# Mus musculus Col14a1 – Collagen alpha-1(XIV) chain

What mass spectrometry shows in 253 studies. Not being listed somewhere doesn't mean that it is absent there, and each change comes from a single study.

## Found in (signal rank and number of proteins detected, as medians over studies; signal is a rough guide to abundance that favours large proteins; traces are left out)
- mammary xenograft tumor (Homo sapiens with Mus musculus) | #44 of 8100 (1 study)
- forepaw | #45 of 3500 (1 study)
- cecal submucosal edema | #50 of 2100 (1 study)
- superior mesenteric artery | #92 of 2400 (1 study)
- back skin | #110 of 3600 (1 study)
- peripheral nerve | #120 of 2900 (1 study)
- fibroblasts | #200 of 7900 (1 study)
- sciatic nerve | #210 of 5500 (6 studies, 15 to 510)
- aortic arch | #130 of 1900 (2 studies, 58 to 190)
- tendon | #140 of 2300 (3 studies, 97 to 360)
- pancreatic ductal adenocarcinoma xenograft (Homo sapiens with Mus musculus) | #180 of 2800 (1 study)
- diaphragm | #300 of 6100 (1 study)
- small mesenteric artery | #130 of 1100 (1 study)
- aorta | #320 of 3600 (5 studies, 150 to 600)
- hepatocellular carcinoma tumor | #190 of 1100 (1 study)
- skin | #310 of 2700 (3 studies, 57 to 320)
- spleen | #510 of 7000 (10 studies, middle half 340 to 700)
- adipose tissue | #510 of 6500 (1 study)
- epididymal white adipose tissue | #470 of 4800 (5 studies, 250 to 1800)
- subcutaneous white adipose tissue | #600 of 6100 (3 studies, 350 to 600)
- dorsal root ganglion | #750 of 7900 (3 studies, 94 to 820)
- aortic root | #420 of 2400 (1 study)
- cornea | #280 of 1000 (2 studies, 210 to 360)
- embryo head | #770 of 7400 (1 study)
- thoracic aorta | #600 of 4400 (2 studies, 470 to 720)
- middle cerebral artery | #300 of 1100 (1 study)
- muscle | #550 of 3500 (2 studies, 300 to 810)
- intestinal smooth muscle | #300 of 960 (1 study)
- glomerulus | #770 of 6100 (3 studies, 680 to 1800)
- tibialis anterior muscle | #540 of 3000 (1 study)
- colon (Mus musculus with Citrobacter rodentium) | #700 of 4700 (1 study)
- subcutaneous adipose tissue | #820 of 6200 (2 studies, 370 to 1300)
- paw skin | #950 of 6900 (2 studies, 660 to 1200)
- gonadal adipose tissue | #920 of 6400 (1 study)
- ear dermis | #520 of 2000 (1 study)
- cecum | #770 of 4200 (1 study)
- visceral adipose tissue | #990 of 6300 (2 studies, 300 to 1700)
- right atrium | #940 of 5500 (2 studies, 700 to 1200)
- neuroblastoma tumor | #1200 of 8200 (2 studies, 900 to 1400)
- cornea (Mus musculus with Homo sapiens) | #370 of 830 (1 study)
- kidney | #970 of 5100 (26 studies, middle half 610 to 1200)
- cochlea | #490 of 1300 (1 study)
- lung fibroblasts | #1100 of 7100 (1 study)
- left atrium | #1000 of 5300 (2 studies, 820 to 1200)
- seminal vesicle | #340 of 560 (1 study)
- back skin dermis | #620 of 1900 (1 study)
- kidney (Mus musculus with Mouse kidney parvovirus) | #660 of 2100 (1 study)
- blood plasma | #790 of 2400 (1 study)
- jejunum | #1400 of 7600 (2 studies, 1400 to 1500)
- stomach | #1400 of 7700 (3 studies, 190 to 1700)
- kidney cortex | #690 of 1700 (1 study)
- soleus muscle | #1100 of 4200 (3 studies, 690 to 1500)
- intestinal crypt (Paneth cell-enriched) | #570 of 1000 (1 study)
- liver | #1300 of 4900 (80 studies, middle half 980 to 1800)
- olfactory bulb | #1000 of 2800 (1 study)
- abscess interface (Mus musculus with Staphylococcus aureus) | #920 of 2200 (1 study)
- heart left ventricle | #1400 of 5000 (3 studies, 1000 to 1600)
- lung | #1500 of 5700 (18 studies, middle half 890 to 1800)
- cardiac outflow tract | #1600 of 6200 (1 study)
- colon | #1200 of 3400 (11 studies, middle half 890 to 1700)
- intestine | #1700 of 6000 (4 studies, 690 to 2800)
- distal colon | #1700 of 6000 (1 study)
- pancreas | #1900 of 7000 (3 studies, 620 to 3400)
- skeletal muscle | #1400 of 3700 (12 studies, middle half 680 to 1800)
- brown adipose tissue | #1600 of 4700 (8 studies, middle half 980 to 2500)
- muscle-tendon junction | #1400 of 3400 (1 study)
- peritoneal macrophages | #2000 of 6800 (1 study)
- ileum | #1900 of 6100 (1 study)
- submandibular gland | #1600 of 3900 (1 study)
- sublingual gland | #1600 of 3900 (1 study)
- proximal colon | #2000 of 5900 (1 study)
- ovary | #2200 of 6900 (2 studies, 2000 to 2500)
- cardiomyocytes | #2000 of 5500 (1 study)
- heart | #1900 of 4800 (16 studies, middle half 1200 to 2500)
- sperm | #1900 of 4700 (2 studies, 1300 to 2500)
- colon epithelial cells | #2500 of 7700 (1 study)
- blood myeloid cells | #2200 of 6000 (1 study)
- testis | #2600 of 7800 (4 studies, 1400 to 4100)
- small intestine | #2300 of 6000 (2 studies, 1800 to 2700)
- lung tumor | #2100 of 5000 (2 studies, 1700 to 2400)
- gonadal white adipocytes | #2600 of 7600 (1 study)
- circle of Willis | #1900 of 4000 (1 study)
- intestinal crypts | #1900 of 3800 (2 studies, 1500 to 2300)
- large intestine | #2600 of 7300 (1 study)
- left ventricle | #2000 of 3500 (2 studies, 1100 to 2800)
- splenic red pulp macrophages | #2700 of 6400 (1 study)
- right ventricle | #2400 of 4600 (3 studies, 1400 to 2600)
- gastrocnemius muscle | #2700 of 4700 (2 studies)
- hepatoma cells | #3700 of 8600 (1 study)
- hippocampal neurons | #3700 of 8000 (1 study)
- colon epithelium (Mus musculus with Citrobacter rodentium) | #3400 of 6300 (1 study)
- CD8+ T cells | #4000 of 7700 (1 study)
- thymus | #4800 of 8000 (1 study)

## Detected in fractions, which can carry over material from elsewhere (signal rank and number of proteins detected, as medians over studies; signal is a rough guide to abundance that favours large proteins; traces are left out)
- liver, extracellular matrix | #90 of 2800 (1 study)
- pancreas, soluble fraction | #340 of 4000 (1 study)
- pancreas, extracellular matrix-enriched fraction | #240 of 1200 (1 study)
- urinary bladder, integral membranes | #300 of 1800 (1 study)
- adipocytes, extracellular vesicles | #240 of 1000 (1 study)
- kidney, extracted fraction | #400 of 2300 (1 study)
- heart left ventricle, soluble fraction | #710 of 5500 (1 study)
- prostate dorsolateral lobe, extracellular matrix | #330 of 1200 (1 study)
- kidney, nuclear extract | #1200 of 7200 (1 study)
- lung, nuclear extract | #2000 of 7400 (1 study)
- liver, nuclear extract | #1900 of 6500 (1 study)

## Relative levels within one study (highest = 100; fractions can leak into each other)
- right atrium 100, left atrium 76, right ventricle 10, left ventricle 8
- kidney 100, liver 55, brain 18
- intestinal smooth muscle 100, intestinal crypt (Paneth cell-enriched) 35, intestinal villus 7
- tendon 100, muscle-tendon junction 10, skeletal muscle 7
- kidney 100, liver 71, brain 20
- subcutaneous white adipose tissue 100, spleen 91, gonadal adipose tissue 73, kidney 54, down to brain 4
- sciatic nerve 100, dorsal root ganglion 56, paw skin 30, dorsal spinal cord 3

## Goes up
- aorta arch of adult male Ldlr-/- mice; high-fat diet vs normal chow diet: 2.3× (n=5)
- aorta of Ldlr-deficient mice; high-fat diet vs regular chow diet, 6 months: 4.5× (n=4)
- brown adipose tissue of mice; Emc3 knockout vs floxed control: 1.5× (n=3)
- conditioned medium of cultured primary mouse cardiac non-myocytes; miR-199a-3p mimic vs control mimic: 4.6× (n=8)
- EpCAM+ colonic epithelial cells sorted from distal colon of C57BL/6 mice; C. rodentium-attached vs non-attached cells, wild-type infection at 6 dpi: 3.1× (n=3)
- EpCAM+ colonic epithelial cells sorted from distal colon of C57BL/6 mice; C. rodentium-attached vs non-attached cells, CRM12 infection at 6 dpi: 3× (n=3)
- epididymal visceral white adipose tissue of mice; 8 weeks high-fat diet vs 8 weeks regular chow: 4× (n=5)
- epididymal visceral white adipose tissue of mice; 4 weeks high-fat diet then 4 weeks chow vs 8 weeks regular chow: 2.6× (n=5)
- heart tissue of mice; heterozygous Chchd10 mutant knock-in vs wild type: 2.1× (n=4)
- hearts of mice; AAV wild-type Rbm20 vs PBS, in wild-type mice: 2.3× (n=4)
- hearts of mice; Rbm20-R636Q homozygous (DCM) vs wild type, both given PBS: 1.7× (n=4)
- NP-40 soluble fraction of left ventricles of 14-17 week old mice; Rbm20 P635L knock-in vs wild type: 1.5× (n=6)
- NP-40 soluble fraction of left ventricles of 14-17 week old mice; Rbm20 R636Q knock-in vs wild type: 1.3× (n=6)
- kidney of adult mice; unilateral ureteral obstruction vs sham operation: 28× (n=5)
- kidney of mice with hepatocyte-specific Uox deletion and control mice; liver-specific Uox knockout vs control: 1.7× (n=6)
- liver of male C57BL/6 mice; CCl4 vs olive oil control: 2.2× (n=3)
- liver tissue of adult male C57BL/6N mice on a high-fat diet vs liver tissue of adult male C57BL/6N mice on a chow diet; high-fat diet vs chow diet, both vehicle-treated: 1.8× (n=3)
- livers of adult female mice after 24 h fasting; hepatocyte Tsc1 knockout with RagA GTP vs wild type: 2.2× (n=4)
- liver of mice; advanced NASH (fibrotic) vs normal: 5.3× (n=8)
- liver of Ldlr-deficient mice; high-fat diet vs regular chow diet, 3 months: 2.4× (n=6)
- liver of Ldlr-deficient mice; high-fat diet vs regular chow diet, 6 months: 5.2× (n=6)
- cytoplasmic fraction of livers from 3-month-old C57BL/6 mice; hepatocyte-specific Atg7 knockout vs control: 4.6×
- cytoplasmic fraction of livers from 3-month-old C57BL/6 mice; hepatocyte Atg7 knockout with p62 S351A vs control: 8.4×
- liver of adult male mice; fast food-mimicking diet vs low-fat diet, both at 22 °C for 24 weeks: 3× (n=6)
- liver of mice; high-fat diet vs normal chow diet: 1.5× (n=8)
- lung tissue of mice; bleomycin vs saline, in Vcan heterozygous mice: 6× (n=3)
- right ventricle of mice; Pkp2 conditional knockout vs control: 1.9× (n=5)
- right ventricle of adult mice; chronic hypoxia vs standard chow diet (normoxia): 2.6× (n=4)
- superior mesenteric artery of 14-week-old mice; smooth muscle-specific LRP1 knockout vs wild type: 2.6× (n=4)
- laser-capture microdissected tail tendon bundles of C57BL/6 mouse embryos; embryonic day 13.5 vs embryonic day 12.5: 17× (n=3)
- laser-capture microdissected tail tendon bundles of C57BL/6 mouse embryos; embryonic day 14.5 vs embryonic day 12.5: 7.9× (n=3)

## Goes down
- adipocyte-derived extracellular vesicles from epididymal white adipose tissue of male C57BL/6J mice, isolated by size-exclusion chromatography; obese vs lean mice, SEC-isolated AdEVs: 2.3× (n=4)
- inguinal white adipose tissue of adult male C57BL/6J mice; high-fat diet-induced obesity vs chow-fed control: 2.5× (n=5)
- intestinal epithelial cells isolated from the colon of mice; wild-type Citrobacter rodentium infection vs uninfected: 2× (n=2)
- mitochondria isolated from liver of adult C3H/HeJ mice; DEN-induced tumor vs nontumor tissue of DEN-treated mice: 2.7× (n=9)
- liver of C57BL/6N-background mice; Apc/Smad4 intestinal cancer cachexia vs wild-type littermates, males: 1.3× (n=2)
- liver of male C57BL/6 mice; NPLC0393 vs no NPLC0393, both with CCl4: 1.4× (n=3)
- liver of C57BL/6J mice; 4 weeks vs 1 week of age: 2.5× (n=10)
- liver of male C57BL/6J mice; cold (5 °C) vs thermoneutral (30 °C), 3 weeks: 1.7× (n=8)
- whole lung of C57BL/6 mice; old (24 months) vs young (3 months): 2.8× (n=4)
- paw skin (dermis and epidermis) of C57BL/6J mice; 14-week-old vs 4-week-old females: 30× (n=4)
- primary hepatocytes isolated from liver of adult male C57BL/6NTac mice and 2D-cultured vs liver of adult male C57BL/6NTac mice; 24 h 2D culture of primary hepatocytes vs whole liver: quantified only in Liver (n=8)
- quadriceps muscle of young mice; voluntary wheel running vs sedentary, female mice at ZT16: 1.6× (n=3)
- right ventricle of male C57BL/6J mice; old (20 months) vs young (3 months): 1.8× (n=5)
- sciatic nerve of C57BL/6J mice; 14-week-old vs 4-week-old females: 2.2× (n=3)
- sciatic nerve of 4-week-old female mice; spared nerve injury vs sham surgery, 7 days after: 1.6× (n=6)
- sciatic nerve of 4-week-old female mice; spared nerve injury vs sham surgery, 14 days after: 1.7× (n=5)
- sciatic nerve of 4-week-old male mice; spared nerve injury vs sham surgery, 7 days after: 1.6× (n=6)
- back skin of mice; old vs young: 3.2× (n=4)
- back skin of adult mice; imiquimod with vehicle gel vs vehicle gel only: 1.6× (n=6)
- subcutaneous white adipose tissue of male C57BL/6J mice; cold (5 °C) vs thermoneutral (30 °C), 3 weeks: 1.6× (n=5)

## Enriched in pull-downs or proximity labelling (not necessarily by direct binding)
- pull-downs with biotinylated peptides from sciatic nerve axoplasm of mice; R3 peptide pull-down vs A3 control peptide pull-down: 7.5× (n=3)
- sciatic nerve axoplasm of mice, pulled down with biotinylated RNA; B2 SINE 5' fragment RNA pull-down vs biotin-only pull-down: 3.7× (n=3)
- sciatic nerve axoplasm of mice, pulled down with biotinylated RNA; B2 SINE 3' fragment RNA pull-down vs biotin-only pull-down: 3.4× (n=3)

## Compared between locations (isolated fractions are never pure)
- Mus musculus; distal vs proximal colon epithelium: 1.8× higher (n=4)
- Mus musculus; dorsal spinal cord vs dorsal root ganglia: 16× lower (n=6)
- Mus musculus; kidney vs brain: 5.6× higher (n=2)
- Mus musculus; kidney vs brain: 5× higher (n=2)
- Mus musculus nuclear extract; kidney vs liver, ZT4: 1.9× higher (n=3)
- Mus musculus nuclear extract; kidney vs liver, ZT7: 2.4× higher (n=3)
- Mus musculus nuclear extract; kidney vs liver, ZT10: 2.1× higher (n=3)
- heart tissue of mice; left atrium vs left ventricle: 9.9× higher (n=3)
- Mus musculus; liver vs brain: 3.1× higher (n=2)
- Mus musculus; liver vs brain: 3.6× higher (n=2)
- heart tissue of mice; right atrium vs right ventricle: 9.1× higher (n=3)
- soleus muscle of mice, dissected into parts; tendon vs central muscle: 14× higher (n=4)
- soleus muscle of mice, dissected into parts; tendon vs muscle-tendon junction: 9.9× higher (n=4)